== Intelectin-1 isoform X1 (itln1) in Danio rerio ==

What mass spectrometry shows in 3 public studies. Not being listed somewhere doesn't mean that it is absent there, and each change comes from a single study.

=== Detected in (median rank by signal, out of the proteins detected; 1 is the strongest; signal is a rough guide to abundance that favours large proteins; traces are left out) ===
- gastrointestinal tract — rank 94 of 1700 (1 study)
- testis — rank 760 of 1100 (1 study)
- atrium — rank 3100 of 5300 (1 study)